Escherichia coli MG1655 whole cells after 400 MPa pressure: locus of heat resistance plasmid versus empty vector

The locus of heat resistance (LHR) is a genomic island of about 15 kb, originally from a heat-resistant E. coli. It encodes small heat shock proteins (sHSP20, sHSP), a Clp-family disaggregase (ClpK) and several other stress-related proteins. MG1655 ibpA-yfp cells carried either the LHR on the low-copy plasmid pRK767 or the empty vector. Both cultures were exposed to 400 MPa of hydrostatic pressure for 3 min before whole-cell extracts were analysed.

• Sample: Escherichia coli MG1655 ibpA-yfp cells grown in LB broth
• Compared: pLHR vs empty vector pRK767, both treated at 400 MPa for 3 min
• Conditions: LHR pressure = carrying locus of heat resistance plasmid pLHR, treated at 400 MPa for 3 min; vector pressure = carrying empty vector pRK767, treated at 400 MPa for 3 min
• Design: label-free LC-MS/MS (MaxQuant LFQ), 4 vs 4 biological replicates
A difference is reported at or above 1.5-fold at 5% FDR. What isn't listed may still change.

Of 966 proteins compared, 9 were higher and 1 lower in “LHR pressure” than in “vector pressure”.

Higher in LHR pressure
LHR3_WP_000101613.1: 48×, 4/4 agree; LHR12_WP_000786816.1: 38×, 4/4 agree.

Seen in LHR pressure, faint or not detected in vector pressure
LHR8_WP_001022486.1: 4/4 replicates; LHR9_WP_001721696.1: 4/4 replicates; LHR16_WP_054626357.1: 4/4 replicates; LHR13_WP_016156527.1: 4/4 replicates; LHR7: 4/4 replicates; LHR14_WP_000843382.1: 4/4 replicates; Protoporphyrinogen IX dehydrogenase [quinone] (hemG): 4/4 replicates.

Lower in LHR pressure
rpsQ [P0AG63]: 2.7×, 4/4 agree.

Most proteins passing the test are encoded by the locus itself, detected only or far more strongly in the LHR-carrying cells. Chromosomal proteins such as HemG and the ribosomal protein uS17 also shift. Locus-encoded proteins are listed by their open reading frame numbers rather than by functional names.